## Arabidopsis thaliana Large ribosomal subunit protein eL43z (RPL37AB)

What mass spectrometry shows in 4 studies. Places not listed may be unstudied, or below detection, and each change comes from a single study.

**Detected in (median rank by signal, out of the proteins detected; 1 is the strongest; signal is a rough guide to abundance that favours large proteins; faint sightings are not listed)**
seedling (Arabidopsis thaliana with Actinacidiphila bryophytorum)	no. 970 of 2400 (1 study)
seedling (Arabidopsis thaliana with Actinacidiphila cocklensis)	no. 1000 of 2400 (1 study)
seedling	no. 1900 of 3800 (3 studies, 940 to 3400)
leaf epidermis (Arabidopsis thaliana with Fusarium graminearum)	no. 2300 of 3600 (1 study)
leaf epidermis	no. 2400 of 3700 (1 study)